E3 ubiquitin-protein ligase Midline-1 (Mid1), Mus musculus [O70583]

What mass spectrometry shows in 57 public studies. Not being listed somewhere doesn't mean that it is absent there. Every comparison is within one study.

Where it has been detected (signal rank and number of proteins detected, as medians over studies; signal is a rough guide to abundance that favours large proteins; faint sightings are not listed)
* brain endothelial cells; rank 1600 of 5500 (1 study)
* C2C12 myotubes; rank 1400 of 3600 (3 studies, 1400 to 2500)
* fibroblasts; rank 2300 of 7900 (1 study)
* liver sinusoidal endothelial cells; rank 2300 of 6500 (1 study)
* liver endothelial cells; rank 1900 of 4100 (1 study)
* embryonic fibroblasts; rank 2500 of 6800 (8 studies, middle half 2200 to 3100)
* naive CD4+ T cells; rank 2100 of 3800 (1 study)
* late 2-cell embryo; rank 2400 of 5200 (2 studies, 2000 to 2900)
* late 1-cell embryo; rank 2600 of 5200 (2 studies, 2100 to 3000)
* cerebral cortex; rank 3000 of 7100 (2 studies, 1500 to 4600)
* cortical thymic epithelial cells; rank 2000 of 2900 (1 study)
* spinal cord neural stem cells; rank 2700 of 5400 (1 study)
* MII oocytes; rank 2800 of 5200 (2 studies, 2000 to 3600)
* retina; rank 3200 of 6700 (4 studies, 2500 to 4800)
* skin fibroblasts; rank 3000 of 5400 (1 study)
* glomeruli; rank 4100 of 9700 (1 study)
* pancreas; rank 3700 of 7900 (1 study)
* podocytes; rank 3600 of 7400 (1 study)
* colon epithelial cells; rank 3600 of 7300 (2 studies, 2400 to 4800)
* colon; rank 3700 of 7500 (1 study)
* mini-oocytes; rank 3400 of 6000 (1 study)
* calvarial osteoblasts; rank 3300 of 4800 (1 study)
* embryonic cerebral cortex; rank 3600 of 5300 (1 study)
* iKras PDAC cells; rank 3600 of 5100 (1 study)
* embryo head; rank 4600 of 7400 (1 study)
* Hepa 1-6 cells; rank 4700 of 7800 (1 study)
* C2C12 cells; rank 4600 of 7200 (1 study)
* glomerulus; rank 4400 of 6300 (1 study)
* colon epithelium (Mus musculus with Citrobacter rodentium); rank 4400 of 6300 (1 study)
* kidney tubules; rank 4600 of 6600 (1 study)
* hepatoma cells; rank 5300 of 8600 (1 study)
* bone marrow-derived macrophages; rank 5100 of 7800 (1 study)
* visceral adipose tissue; rank 5500 of 8700 (1 study)
* subcutaneous adipose tissue; rank 5600 of 8700 (1 study)
* thoracic aorta; rank 5400 of 7900 (1 study)
* forebrain; rank 5300 of 7600 (1 study)
* primary neurons; rank 6100 of 9200 (1 study)
* kidney glomerulus; rank 6100 of 8800 (1 study)

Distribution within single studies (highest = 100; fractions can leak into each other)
* MII oocytes 100, late 2-cell embryo 91, late 1-cell embryo 85, 4-cell embryo 80, down to blastocyst 31
* fractions of neural stem cells: cytosol 100, whole 61, nucleus 31

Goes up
* DSS colitis day 10 vs healthy — decellularized extracellular matrix of colon from mice — 1.8× (n=5)
* wild-type C. rodentium-attached cells (6 dpi) vs uninfected — EpCAM+ colonic epithelial cells sorted from distal colon of C57BL/6 mice — 1.4× (n=3)
* 50 nM rapamycin (40 h) vs DMSO in control cells — mouse EPP2 pancreatic cancer cells with doxycycline-induced Cas9 — 1.6× (n=5)
* 50 nM rapamycin (40 h) vs DMSO in Ctu1 knockout cells — mouse EPP2 pancreatic cancer cells with doxycycline-induced Cas9 — 1.6× (n=5)
* wild-type Citrobacter rodentium infection vs uninfected — intestinal epithelial cells isolated from the colon of mice — 1.5× (n=2)
* CCl4 vs olive oil control — liver of male C57BL/6 mice — 1.4× (n=3)
* postnatal day 5 vs day 2 — oocytes isolated from mouse ovaries — quantified only in P5 (n=6)
* Oat knockout vs heterozygous — retina of Oat mutant mouse line — 1.6× (n=4)

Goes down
* sorafenib vs DMSO — C2C12 mouse myotubes — 2× (n=3)
* CYLD-deficient vs wild-type, day 3 of reprogramming — mouse embryonic fibroblasts and early iPSC colonies during reprogramming with Yamanaka factors — 1.7× (n=3)
* cycloheximide (12 h) vs untreated (12 h) — cultured early preimplantation embryos of mice — 2.4× (n=2)
* NPLC0393 vs no NPLC0393, both with CCl4 — liver of male C57BL/6 mice — 1.3× (n=3)
* morula vs 8-cell embryo — mouse oocytes and preimplantation embryos — 1.5× (n=3)

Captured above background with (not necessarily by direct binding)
* HDAC6 pull-down in wild-type vs HDAC6 knockout cells, both infected with influenza A virus — anti-HDAC6 pull-downs from mouse fibroblast cells — 11× (n=3)
* SSBP1 antibody vs PABPC1 antibody — antibody-guided proximity-labeling pull-downs from mouse RAW264.7 macrophage cells — 4× (n=3)

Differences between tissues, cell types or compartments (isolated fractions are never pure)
* isolated brain endothelial cells vs full brain tissue — Mus musculus — 2.7× higher (n=4)
* nucleus vs cytosol — mouse neural stem cells — 2.8× lower (n=4)